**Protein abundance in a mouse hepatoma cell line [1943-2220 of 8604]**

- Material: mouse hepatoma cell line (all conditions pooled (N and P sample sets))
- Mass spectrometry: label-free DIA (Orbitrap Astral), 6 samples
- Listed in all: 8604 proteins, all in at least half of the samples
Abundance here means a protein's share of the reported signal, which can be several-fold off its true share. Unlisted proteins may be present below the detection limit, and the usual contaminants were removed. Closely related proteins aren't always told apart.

| rank | gene | protein | share (ppm) | detected in |
| --- | --- | --- | --- | --- |
| 1943 | Optn | Optineurin | 84 | 6/6 |
| 1944 | Sh3glb1 | Endophilin-B1 | 84 | 6/6 |
| 1945 | Vti1b | Vesicle transport through interaction with t-SNAREs homolog 1B | 84 | 6/6 |
| 1946 | Smchd1 | Structural maintenance of chromosomes flexible hinge domain-containing protein 1 | 83 | 6/6 |
| 1947 | Vwa8 | von Willebrand factor A domain-containing protein 8 | 83 | 6/6 |
| 1948 | Abcd3 | ATP-binding cassette sub-family D member 3 | 83 | 6/6 |
| 1949 | Mrpl27 | Large ribosomal subunit protein bL27m | 83 | 6/6 |
| 1950 | Coq9 | Ubiquinone biosynthesis protein COQ9, mitochondrial | 83 | 6/6 |
| 1951 | Dnajc19 | Mitochondrial import inner membrane translocase subunit TIM14 | 83 | 6/6 |
| 1952 | Ddx20 | Probable ATP-dependent RNA helicase DDX20 | 83 | 6/6 |
| 1953 | Hsd17b12 | Very-long-chain 3-oxoacyl-CoA reductase | 83 | 6/6 |
| 1954 | Ank3 | Ankyrin-3 | 83 | 6/6 |
| 1955 | Coq7 | NADPH-dependent 3-demethoxyubiquinone 3-hydroxylase, mitochondrial | 83 | 6/6 |
| 1956 | Plscr3 | Phospholipid scramblase 3 | 83 | 6/6 |
| 1957 | Ly75 | Lymphocyte antigen 75 | 83 | 6/6 |
| 1958 | Txnl4a | Thioredoxin-like protein 4A | 83 | 6/6 |
| 1959 | Otub1 | Ubiquitin thioesterase OTUB1 | 83 | 6/6 |
| 1960 | Nit2 | Omega-amidase NIT2 | 83 | 6/6 |
| 1961 | Gapvd1 | GTPase-activating protein and VPS9 domain-containing protein 1 | 82 | 6/6 |
| 1962 | Btf3l4 | Transcription factor BTF3 homolog 4 | 82 | 6/6 |
| 1963 | Slc44a1 | Choline transporter-like protein 1 | 82 | 6/6 |
| 1964 | Ly6c1 | Lymphocyte antigen 6C1 | 82 | 6/6 |
| 1965 | Kyat3 | Kynurenine--oxoglutarate transaminase 3 | 82 | 6/6 |
| 1966 | Sacm1l | Phosphatidylinositol-3-phosphatase SAC1 | 82 | 6/6 |
| 1967 | Impa1 | Inositol monophosphatase 1 | 82 | 6/6 |
| 1968 | Esam | Endothelial cell-selective adhesion molecule | 82 | 6/6 |
| 1969 | Polr2c | DNA-directed RNA polymerase II subunit RPB3 | 82 | 6/6 |
| 1970 | Pex14 | Peroxisomal membrane protein PEX14 | 82 | 6/6 |
| 1971 | Dlgap4 | Disks large-associated protein 4 | 82 | 6/6 |
| 1972 | Cfdp1 | Craniofacial development protein 1 | 82 | 6/6 |
| 1973 | Grcc10 | Protein C10 | 82 | 6/6 |
| 1974 | Osgepl1 | tRNA N6-adenosine threonylcarbamoyltransferase, mitochondrial | 82 | 6/6 |
| 1975 | Mmut | Methylmalonyl-CoA mutase, mitochondrial | 82 | 6/6 |
| 1976 | Trip11 | Thyroid hormone receptor interactor 11 | 82 | 6/6 |
| 1977 | Nacc1 | Nucleus accumbens-associated protein 1 | 82 | 6/6 |
| 1978 | Uhrf2 | E3 ubiquitin-protein ligase UHRF2 | 82 | 6/6 |
| 1979 | Dsp | Desmoplakin | 82 | 6/6 |
| 1980 | Nedd4l | E3 ubiquitin-protein ligase NEDD4-like | 81 | 6/6 |
| 1981 | Dynlt1 | Dynein light chain Tctex-type 1 | 81 | 6/6 |
| 1982 | Arl3 | ADP-ribosylation factor-like protein 3 | 81 | 6/6 |
| 1983 | 9930021J03Rik | RIKEN cDNA 9930021J03 gene | 81 | 4/6 |
| 1984 | Lims1 | LIM and senescent cell antigen-like-containing domain protein 1 | 81 | 6/6 |
| 1985 | Utp6 | U3 small nucleolar RNA-associated protein 6 homolog | 81 | 6/6 |
| 1986 | Enpp4 | Bis(5'-adenosyl)-triphosphatase enpp4 | 81 | 6/6 |
| 1987 | Copg2 | Coatomer subunit gamma-2 | 81 | 6/6 |
| 1988 | Add3 | Gamma-adducin | 81 | 6/6 |
| 1989 | Zbtb20 | Zinc finger and BTB domain-containing protein 20 | 81 | 6/6 |
| 1990 | Tbca | Tubulin-specific chaperone A | 81 | 6/6 |
| 1991 | Dnajb1 | DnaJ homolog subfamily B member 1 | 81 | 6/6 |
| 1992 | Mbnl2 | Muscleblind-like protein 2 | 81 | 6/6 |
| 1993 | Isoc1 | Isochorismatase domain-containing protein 1 | 81 | 6/6 |
| 1994 | Thbs1 | Thrombospondin-1 | 81 | 6/6 |
| 1995 | Men1 | Menin | 81 | 6/6 |
| 1996 | Rdh13 | Retinol dehydrogenase 13 | 81 | 6/6 |
| 1997 | Lhpp | Phospholysine phosphohistidine inorganic pyrophosphate phosphatase | 81 | 6/6 |
| 1998 | Baiap2l1 | BAR/IMD domain-containing adapter protein 2-like 1 | 81 | 6/6 |
| 1999 | Dync1i2 | Cytoplasmic dynein 1 intermediate chain 2 | 81 | 6/6 |
| 2000 | Papss1 | Bifunctional 3'-phosphoadenosine 5'-phosphosulfate synthase 1 | 81 | 6/6 |
| 2001 | Bpnt2 | Golgi-resident adenosine 3',5'-bisphosphate 3'-phosphatase | 81 | 6/6 |
| 2002 | Ranbp9 | Ran-binding protein 9 | 81 | 6/6 |
| 2003 | Rwdd1 | RWD domain-containing protein 1 | 80 | 6/6 |
| 2004 | Cdk4 | Cyclin-dependent kinase 4 | 80 | 6/6 |
| 2005 | Glb1 | Beta-galactosidase | 80 | 6/6 |
| 2006 | 3110040N11Rik | Uncharacterized protein | 80 | 6/6 |
| 2007 | Nup107 | Nuclear pore complex protein Nup107 | 80 | 6/6 |
| 2008 | Galk1 | Galactokinase | 80 | 6/6 |
| 2009 | Ufd1 | Ubiquitin recognition factor in ER-associated degradation protein 1 | 80 | 6/6 |
| 2010 | Lta4h | Leukotriene A-4 hydrolase | 80 | 6/6 |
| 2011 | Rmdn3 | Regulator of microtubule dynamics protein 3 | 80 | 6/6 |
| 2012 | Dusp3 | Dual specificity protein phosphatase 3 | 80 | 6/6 |
| 2013 | Efl1 | Elongation factor-like GTPase 1 | 80 | 6/6 |
| 2014 | Lnpk | Endoplasmic reticulum junction formation protein lunapark | 80 | 6/6 |
| 2015 | Rock2 | Rho-associated protein kinase 2 | 80 | 6/6 |
| 2016 | Uchl3 | Ubiquitin carboxyl-terminal hydrolase isozyme L3 | 80 | 6/6 |
| 2017 | Alg2 | Alpha-1,3/1,6-mannosyltransferase ALG2 | 80 | 6/6 |
| 2018 | Nup54 | Nuclear pore complex protein Nup54 | 80 | 6/6 |
| 2019 | Exosc6 | Exosome complex component MTR3 | 80 | 6/6 |
| 2020 | Klc1 | Kinesin light chain 1 | 80 | 6/6 |
| 2021 | RTRAF | RNA transcription, translation and transport factor protein | 80 | 6/6 |
| 2022 | Huwe1 | E3 ubiquitin-protein ligase HUWE1 | 79 | 6/6 |
| 2023 | Snx12 | Sorting nexin-12 | 79 | 6/6 |
| 2024 | Myl1 | Myosin light chain 1/3, skeletal muscle isoform | 79 | 6/6 |
| 2025 | Edf1 | Endothelial differentiation-related factor 1 | 79 | 6/6 |
| 2026 | Dctn6 | Dynactin subunit 6 | 79 | 6/6 |
| 2027 | Lsm14a | Protein LSM14 homolog A | 79 | 6/6 |
| 2028 | Rfc4 | Replication factor C subunit 4 | 79 | 6/6 |
| 2029 | Prkaa1 | 5'-AMP-activated protein kinase catalytic subunit alpha-1 | 79 | 6/6 |
| 2030 | Rin1 | Ras and Rab interactor 1 | 79 | 6/6 |
| 2031 | Rbm28 | RNA-binding protein 28 | 79 | 6/6 |
| 2032 | Prps2 | Ribose-phosphate pyrophosphokinase 2 | 79 | 6/6 |
| 2033 | Aldh1l2 | Mitochondrial 10-formyltetrahydrofolate dehydrogenase | 79 | 6/6 |
| 2034 | Ergic3 | Endoplasmic reticulum-Golgi intermediate compartment protein 3 | 79 | 6/6 |
| 2035 | Stxbp1 | Syntaxin-binding protein 1 | 79 | 6/6 |
| 2036 | Psme3 | Proteasome activator complex subunit 3 | 79 | 6/6 |
| 2037 | Ube2j1 | Ubiquitin-conjugating enzyme E2 J1 | 79 | 6/6 |
| 2038 | Mrps9 | Small ribosomal subunit protein uS9m | 79 | 6/6 |
| 2039 | Rnmt | mRNA cap guanine-N(7) methyltransferase | 79 | 6/6 |
| 2040 | Itgav | Integrin alpha-V | 79 | 6/6 |
| 2041 | Snrpe | Small nuclear ribonucleoprotein E | 79 | 6/6 |
| 2042 | Tiprl | TIP41-like protein | 79 | 6/6 |
| 2043 | Nckap1 | Nck-associated protein 1 | 79 | 6/6 |
| 2044 | Cpne1 | Copine-1 | 78 | 6/6 |
| 2045 | Emg1 | Ribosomal RNA small subunit methyltransferase NEP1 | 78 | 6/6 |
| 2046 | Ipo11 | Importin-11 | 78 | 6/6 |
| 2047 | Nipbl | Nipped-B-like protein | 78 | 6/6 |
| 2048 | Cept1 | Choline/ethanolaminephosphotransferase 1 | 78 | 6/6 |
| 2049 | Celf1 | CUGBP Elav-like family member 1 | 78 | 6/6 |
| 2050 | Hgsnat | Heparan-alpha-glucosaminide N-acetyltransferase | 78 | 6/6 |
| 2051 | Ipo9 | Importin-9 | 78 | 6/6 |
| 2052 | Slc27a4 | Long-chain fatty acid transport protein 4 | 78 | 6/6 |
| 2053 | Golga7 | Golgin subfamily A member 7 | 78 | 6/6 |
| 2054 | Mrpl39 | Large ribosomal subunit protein mL39 | 78 | 6/6 |
| 2055 | Arhgef7 | Rho guanine nucleotide exchange factor 7 | 78 | 6/6 |
| 2056 | L2hgdh | L-2-hydroxyglutarate dehydrogenase, mitochondrial | 78 | 6/6 |
| 2057 | Pyroxd2 | Pyridine nucleotide-disulfide oxidoreductase domain-containing protein 2 | 78 | 6/6 |
| 2058 | Rap1a | Ras-related protein Rap-1A | 78 | 6/6 |
| 2059 | Pfdn4 | Prefoldin subunit 4 | 78 | 6/6 |
| 2060 | Polr2j | DNA-directed RNA polymerase II subunit RPB11 | 78 | 6/6 |
| 2061 | Rexo2 | Oligoribonuclease, mitochondrial | 77 | 6/6 |
| 2062 | Pgp | Glycerol-3-phosphate phosphatase | 77 | 6/6 |
| 2063 | Smap | Small acidic protein | 77 | 6/6 |
| 2064 | Itch | E3 ubiquitin-protein ligase Itchy | 77 | 6/6 |
| 2065 | Vps35 | Vacuolar protein sorting-associated protein 35 | 77 | 6/6 |
| 2066 | Pdzd11 | PDZ domain-containing protein 11 | 77 | 6/6 |
| 2067 | Dst | Dystonin | 77 | 6/6 |
| 2068 | Phf23 | PHD finger protein 23 | 77 | 6/6 |
| 2069 | Supt6h | Transcription elongation factor SPT6 | 77 | 6/6 |
| 2070 | Tollip | Toll-interacting protein | 77 | 6/6 |
| 2071 | Nomo1 | BOS complex subunit NOMO1 | 77 | 6/6 |
| 2072 | Cdk5rap3 | CDK5 regulatory subunit-associated protein 3 | 77 | 6/6 |
| 2073 | Slc25a51 | Mitochondrial nicotinamide adenine dinucleotide transporter SLC25A51 | 77 | 6/6 |
| 2074 | Ndufaf4 | NADH dehydrogenase [ubiquinone] 1 alpha subcomplex assembly factor 4 | 77 | 6/6 |
| 2075 | Trmt5 | tRNA (guanine(37)-N(1))-methyltransferase | 77 | 6/6 |
| 2076 | Cox7a2l | Cytochrome c oxidase subunit 7A2-like, mitochondrial | 77 | 6/6 |
| 2077 | Gps1 | COP9 signalosome complex subunit 1 | 77 | 6/6 |
| 2078 | Bnip2 | BCL2/adenovirus E1B 19 kDa protein-interacting protein 2 | 77 | 6/6 |
| 2079 | Washc1 | WASH complex subunit 1 | 76 | 6/6 |
| 2080 | Wnk1 | Serine/threonine-protein kinase WNK1 | 76 | 6/6 |
| 2081 | Dbnl | Drebrin-like protein | 76 | 6/6 |
| 2082 | Dcp1a | mRNA-decapping enzyme 1A | 76 | 6/6 |
| 2083 | Tsr1 | Pre-rRNA-processing protein TSR1 homolog | 76 | 6/6 |
| 2084 | Sugt1 | Protein SGT1 homolog | 76 | 6/6 |
| 2085 | Cryz | Quinone oxidoreductase | 76 | 6/6 |
| 2086 | Smpd2 | Sphingomyelin phosphodiesterase 2 | 76 | 6/6 |
| 2087 | Akap12 | A-kinase anchor protein 12 | 76 | 6/6 |
| 2088 | Surf4 | Surfeit locus protein 4 | 76 | 6/6 |
| 2089 | Arhgef1 | Rho guanine nucleotide exchange factor 1 | 76 | 6/6 |
| 2090 | Mib1 | E3 ubiquitin-protein ligase MIB1 | 76 | 6/6 |
| 2091 | Phldb2 | Pleckstrin homology-like domain family B member 2 | 76 | 6/6 |
| 2092 | Hmgn2 | Non-histone chromosomal protein HMG-17 | 76 | 6/6 |
| 2093 | Exosc9 | Exosome complex component RRP45 | 76 | 6/6 |
| 2094 | Ampd3 | AMP deaminase 3 | 76 | 6/6 |
| 2095 | Rab10 | Ras-related protein Rab-10 | 76 | 6/6 |
| 2096 | Mphosph10 | U3 small nucleolar ribonucleoprotein protein MPP10 | 76 | 6/6 |
| 2097 | Ca2 | Carbonic anhydrase 2 | 76 | 6/6 |
| 2098 | Csrp2 | Cysteine and glycine-rich protein 2 | 76 | 6/6 |
| 2099 | Emc2 | ER membrane protein complex subunit 2 | 76 | 6/6 |
| 2100 | Vnn1 | Pantetheinase | 76 | 6/6 |
| 2101 | Them6 | Protein THEM6 | 75 | 6/6 |
| 2102 | Rps6ka3 | Ribosomal protein S6 kinase alpha-3 | 75 | 6/6 |
| 2103 | Timm10b | Mitochondrial import inner membrane translocase subunit Tim10 B | 75 | 6/6 |
| 2104 | Snapin | SNARE-associated protein Snapin | 75 | 6/6 |
| 2105 | Rpa3 | Replication protein A 14 kDa subunit | 75 | 6/6 |
| 2106 | Gcdh | Glutaryl-CoA dehydrogenase, mitochondrial | 75 | 6/6 |
| 2107 | Fam177a1 | Protein FAM177A1 | 75 | 6/6 |
| 2108 | Itpr1 | Inositol 1,4,5-trisphosphate-gated calcium channel ITPR1 | 75 | 6/6 |
| 2109 | Ecpas | Proteasome adapter and scaffold protein ECM29 | 75 | 6/6 |
| 2110 | Pakap | PALM2-AKAP2 fusion protein | 75 | 6/6 |
| 2111 | Scamp1 | Secretory carrier-associated membrane protein 1 | 75 | 6/6 |
| 2112 | Prune1 | Exopolyphosphatase PRUNE1 | 75 | 6/6 |
| 2113 | Hspa4l | Heat shock 70 kDa protein 4L | 75 | 6/6 |
| 2114 | Akr1b8 | Aldose reductase-related protein 2 | 75 | 6/6 |
| 2115 | Dlg3 | Disks large homolog 3 | 75 | 6/6 |
| 2116 | Trmt10c | tRNA methyltransferase 10 homolog C | 75 | 6/6 |
| 2117 | Eif2b4 | Translation initiation factor eIF2B subunit delta | 75 | 6/6 |
| 2118 | Rab3gap1 | Rab3 GTPase-activating protein catalytic subunit | 75 | 6/6 |
| 2119 | Fam25a | Protein FAM25A | 75 | 6/6 |
| 2120 | Gprc5c | G-protein coupled receptor family C group 5 member C | 75 | 6/6 |
| 2121 | Exoc4 | Exocyst complex component 4 | 75 | 6/6 |
| 2122 | Stxbp3 | Syntaxin-binding protein 3 | 74 | 6/6 |
| 2123 | Zdhhc5 | Palmitoyltransferase ZDHHC5 | 74 | 6/6 |
| 2124 | Ddah1 | N(G),N(G)-dimethylarginine dimethylaminohydrolase 1 | 74 | 6/6 |
| 2125 | Snrpd1 | Small nuclear ribonucleoprotein Sm D1 | 74 | 6/6 |
| 2126 | Rab32 | Ras-related protein Rab-32 | 74 | 6/6 |
| 2127 | Cggbp1 | CGG triplet repeat-binding protein 1 | 74 | 6/6 |
| 2128 | Cfap20 | Cilia- and flagella-associated protein 20 | 74 | 6/6 |
| 2129 | Ppp1r9b | Neurabin-2 | 74 | 6/6 |
| 2130 | Wdr33 | pre-mRNA 3' end processing protein WDR33 | 74 | 6/6 |
| 2131 | Frg1 | Protein FRG1 | 74 | 6/6 |
| 2132 | Bud31 | Protein BUD31 homolog | 74 | 6/6 |
| 2133 | Rpf2 | Ribosome production factor 2 homolog | 74 | 6/6 |
| 2134 | Cwc15 | Spliceosome-associated protein CWC15 homolog | 74 | 6/6 |
| 2135 | Pptc7 | Protein phosphatase PTC7 homolog | 74 | 6/6 |
| 2136 | Rsf1 | Remodeling and spacing factor 1 | 74 | 6/6 |
| 2137 | Lamtor1 | Ragulator complex protein LAMTOR1 | 74 | 6/6 |
| 2138 | Tspan31 | Tetraspanin-31 | 74 | 6/6 |
| 2139 | Gmeb2 | Glucocorticoid modulatory element-binding protein 2 | 74 | 6/6 |
| 2140 | Ppp4r2 | Serine/threonine-protein phosphatase 4 regulatory subunit 2 | 74 | 6/6 |
| 2141 | Hbbt1 | Beta-globin | 74 | 6/6 |
| 2142 | Chmp1a | Charged multivesicular body protein 1a | 74 | 6/6 |
| 2143 | Wfs1 | Wolframin | 73 | 6/6 |
| 2144 | Faf2 | FAS-associated factor 2 | 73 | 6/6 |
| 2145 | Lamtor2 | Ragulator complex protein LAMTOR2 | 73 | 6/6 |
| 2146 | Lsm2 | U6 snRNA-associated Sm-like protein LSm2 | 73 | 6/6 |
| 2147 | Pbrm1 | Protein polybromo-1 | 73 | 6/6 |
| 2148 | Cuta | Protein CutA | 73 | 6/6 |
| 2149 | Polr2e | DNA-directed RNA polymerases I, II, and III subunit RPABC1 | 73 | 6/6 |
| 2150 | Mrto4 | mRNA turnover protein 4 homolog | 73 | 6/6 |
| 2151 | Fnbp4 | Formin-binding protein 4 | 73 | 6/6 |
| 2152 | Asns | Asparagine synthetase [glutamine-hydrolyzing] | 73 | 6/6 |
| 2153 | Ckap5 | Cytoskeleton-associated protein 5 | 73 | 6/6 |
| 2154 | Dpm3 | Dolichol-phosphate mannosyltransferase subunit 3 | 73 | 6/6 |
| 2155 | Supt5h | Transcription elongation factor SPT5 | 73 | 6/6 |
| 2156 | Ndufaf1 | Complex I intermediate-associated protein 30, mitochondrial | 73 | 6/6 |
| 2157 | Hnrnpll | Heterogeneous nuclear ribonucleoprotein L-like | 73 | 6/6 |
| 2158 | Get4 | Golgi to ER traffic protein 4 homolog | 73 | 6/6 |
| 2159 | Kank1 | KN motif and ankyrin repeat domains 1 | 73 | 6/6 |
| 2160 | Scarb2 | Lysosome membrane protein 2 | 73 | 6/6 |
| 2161 | Trmt112 | Multifunctional methyltransferase subunit TRM112-like protein | 73 | 6/6 |
| 2162 | Efhd2 | EF-hand domain-containing protein D2 | 73 | 6/6 |
| 2163 | Sun1 | SUN domain-containing protein 1 | 73 | 6/6 |
| 2164 | Utp4 | U3 small nucleolar RNA-associated protein 4 homolog | 73 | 6/6 |
| 2165 | Exosc10 | Exosome complex component 10 | 72 | 6/6 |
| 2166 | Jpt1 | Jupiter microtubule associated homolog 1 | 72 | 6/6 |
| 2167 | Amacr | Alpha-methylacyl-CoA racemase | 72 | 6/6 |
| 2168 | Uqcrc2 | Cytochrome b-c1 complex subunit 2, mitochondrial | 72 | 6/6 |
| 2169 | Cpsf1 | Cleavage and polyadenylation specificity factor subunit 1 | 72 | 6/6 |
| 2170 | Rala | Ras-related protein Ral-A | 72 | 6/6 |
| 2171 | Pes1 | Pescadillo homolog | 72 | 6/6 |
| 2172 | Endod1 | Endonuclease domain-containing 1 protein | 72 | 6/6 |
| 2173 | Ostc | Oligosaccharyltransferase complex subunit OSTC | 72 | 6/6 |
| 2174 | Ndufa12 | NADH dehydrogenase [ubiquinone] 1 alpha subcomplex subunit 12 | 72 | 6/6 |
| 2175 | Acaca | Acetyl-CoA carboxylase 1 | 72 | 6/6 |
| 2176 | Acp2 | Lysosomal acid phosphatase | 72 | 6/6 |
| 2177 | Shroom2 | Protein Shroom2 | 72 | 6/6 |
| 2178 | Tmem59 | Transmembrane protein 59 | 72 | 6/6 |
| 2179 | Scarb1 | Scavenger receptor class B member 1 | 72 | 6/6 |
| 2180 | Zc3hc1 | Zinc finger C3HC-type protein 1 | 72 | 6/6 |
| 2181 | Ahcyl1 | S-adenosylhomocysteine hydrolase-like protein 1 | 72 | 6/6 |
| 2182 | Mrpl23 | Large ribosomal subunit protein uL23m | 72 | 6/6 |
| 2183 | Erbin | Erbin | 72 | 6/6 |
| 2184 | Slc6a9 | Sodium- and chloride-dependent glycine transporter 1 | 71 | 6/6 |
| 2185 | Sptlc2 | Serine palmitoyltransferase 2 | 71 | 6/6 |
| 2186 | Pld3 | 5'-3' exonuclease PLD3 | 71 | 6/6 |
| 2187 | Dnajc7 | DnaJ homolog subfamily C member 7 | 71 | 6/6 |
| 2188 | Trip12 | E3 ubiquitin-protein ligase TRIP12 | 71 | 6/6 |
| 2189 | Magoh | Protein mago nashi homolog | 71 | 6/6 |
| 2190 | Mnat1 | CDK-activating kinase assembly factor MAT1 | 71 | 6/6 |
| 2191 | Ncbp3 | Nuclear cap-binding protein subunit 3 | 71 | 6/6 |
| 2192 | C4b | Complement C4-B | 71 | 6/6 |
| 2193 | Sqstm1 | Sequestosome-1 | 71 | 6/6 |
| 2194 | Mtnd1 | NADH-ubiquinone oxidoreductase chain 1 | 71 | 6/6 |
| 2195 | Spag9 | C-Jun-amino-terminal kinase-interacting protein 4 | 71 | 6/6 |
| 2196 | Imp3 | U3 small nucleolar ribonucleoprotein protein IMP3 | 71 | 6/6 |
| 2197 | Rhot2 | Mitochondrial Rho GTPase 2 | 71 | 6/6 |
| 2198 | Ranbp3 | Ran-binding protein 3 | 71 | 6/6 |
| 2199 | Stat5b | Signal transducer and activator of transcription 5B | 71 | 6/6 |
| 2200 | Thoc2 | THO complex subunit 2 | 70 | 6/6 |
| 2201 | Wdfy1 | WD repeat and FYVE domain-containing protein 1 | 70 | 6/6 |
| 2202 | Cdkn2aip | CDKN2A-interacting protein | 70 | 6/6 |
| 2203 | Ppp1cb | Serine/threonine-protein phosphatase PP1-beta catalytic subunit | 70 | 6/6 |
| 2204 | Rsl24d1 | Probable ribosome biogenesis protein RLP24 | 70 | 6/6 |
| 2205 | Pgm1 | Phosphoglucomutase-1 | 70 | 6/6 |
| 2206 | Farp1 | FERM, ARHGEF and pleckstrin domain-containing protein 1 | 70 | 6/6 |
| 2207 | Cyrib | CYFIP-related Rac1 interactor B | 70 | 6/6 |
| 2208 | Kiaa0319l | Dyslexia-associated protein KIAA0319-like protein | 70 | 6/6 |
| 2209 | Tor1aip1 | Torsin-1A-interacting protein 1 | 70 | 6/6 |
| 2210 | Unc119b | Protein unc-119 homolog B | 70 | 6/6 |
| 2211 | Arid1b | AT-rich interactive domain-containing protein 1B | 70 | 6/6 |
| 2212 | Agpat3 | 1-acyl-sn-glycerol-3-phosphate acyltransferase gamma | 70 | 6/6 |
| 2213 | Pde12 | 2',5'-phosphodiesterase 12 | 70 | 6/6 |
| 2214 | Rpl35a | Large ribosomal subunit protein eL33 | 70 | 6/6 |
| 2215 | Fdxr | NADPH:adrenodoxin oxidoreductase, mitochondrial | 70 | 6/6 |
| 2216 | Dnm3 | Dynamin-3 | 70 | 6/6 |
| 2217 | Gpx4 | Phospholipid hydroperoxide glutathione peroxidase GPX4 | 70 | 6/6 |
| 2218 | Spred2 | Sprouty-related, EVH1 domain-containing protein 2 | 70 | 6/6 |
| 2219 | Kmt2d | Histone-lysine N-methyltransferase 2D | 70 | 6/6 |
| 2220 | Ap1g1 | AP-1 complex subunit gamma-1 | 70 | 6/6 |